Title: HSPA9, Stress-70 protein, mitochondrial in Macaca fascicularis

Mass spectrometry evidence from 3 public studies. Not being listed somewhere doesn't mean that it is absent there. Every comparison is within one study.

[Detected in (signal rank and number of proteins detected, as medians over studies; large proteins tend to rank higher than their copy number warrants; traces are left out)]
cerebral cortex; rank 110 of 5300 (1 study)
spinal cord; rank 150 of 5200 (1 study)
liver; rank 200 of 4300 (1 study)

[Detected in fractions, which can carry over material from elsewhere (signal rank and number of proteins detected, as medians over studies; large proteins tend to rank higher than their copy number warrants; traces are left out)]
cerebral cortex, synaptosomes; rank 64 of 7900 (1 study)